== Ornithine carbamoyltransferase (argF) in Methanococcus maripaludis ==

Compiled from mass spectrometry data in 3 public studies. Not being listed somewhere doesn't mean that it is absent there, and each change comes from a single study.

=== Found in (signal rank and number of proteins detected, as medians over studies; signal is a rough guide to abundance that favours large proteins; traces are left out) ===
  cultured cells (Methanococcus maripaludis with Desulfovibrio vulgaris): #490 of 3000 (1 study)
  cultured cells: #340 of 730 (3 studies, 190 to 360)

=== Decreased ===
  HR2 coculture sample 1000 vs ancestral coculture — syntrophic coculture of Methanococcus maripaludis and Desulfovibrio vulgaris — 2.5× (n=5)